ctr-9 – RNA polymerase-associated protein CTR9, Caenorhabditis elegans

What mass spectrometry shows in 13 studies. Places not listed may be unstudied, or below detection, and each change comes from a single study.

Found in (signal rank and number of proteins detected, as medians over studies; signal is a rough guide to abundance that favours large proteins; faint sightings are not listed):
- young adult [#1600 of 5200 (2 studies, 1200 to 2000)]
- whole animal [#1900 of 5000 (3 studies, 1400 to 2500)]
- gonad [#1600 of 2500 (1 study)]
- whole body [#2900 of 5300 (2 studies, 2700 to 3100)]
- L4 larva [#3300 of 6000 (1 study)]
- whole organism [#3100 of 4500 (2 studies, 2600 to 3600)]

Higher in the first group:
- day 6 vs day 0, wild type [insoluble protein aggregates from Caenorhabditis elegans]: 2.5x (n=3)

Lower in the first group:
- added Sip1 vs no added chaperone [insoluble fraction of lysate from non-synchronized hsp-17 deletion Caenorhabditis elegans heated at 37 °C]: 2.2x (n=4)
- day 15 vs day 1 of adulthood, wild type [whole adult C. elegans worms]: 2.6x (n=4)

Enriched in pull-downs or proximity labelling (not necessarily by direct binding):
- UFD-3 TurboID pull-down vs no TurboID control [streptavidin pull-downs from Caenorhabditis elegans worms]: 6.9x (n=3)